Title: H671_3g10221, Elongation factor Tu, Cricetulus griseus [A0A061I8C8]

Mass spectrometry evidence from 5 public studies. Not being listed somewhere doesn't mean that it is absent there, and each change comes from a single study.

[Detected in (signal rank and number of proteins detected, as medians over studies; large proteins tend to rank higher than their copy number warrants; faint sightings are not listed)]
• V79 cells — no. 190 of 2200 (1 study)
• CHO cells — no. 180 of 1100 (1 study)
• CHO-K1 cells — no. 440 of 820 (2 studies, 280 to 600)

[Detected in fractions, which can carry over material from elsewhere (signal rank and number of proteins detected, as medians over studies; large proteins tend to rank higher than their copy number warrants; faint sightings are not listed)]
• CHO cells, subcellular fractions pooled — no. 220 of 4600 (1 study)

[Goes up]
• concentrated feed (hyperosmolality) vs control medium addition, day 6 [CHO DP-12 cells in fed-batch suspension culture, day 6]: 1.7-fold (n=4)
• concentrated feed (hyperosmolality) vs control medium addition, day 8 [CHO DP-12 cells in fed-batch suspension culture, day 8]: 1.9-fold (n=4)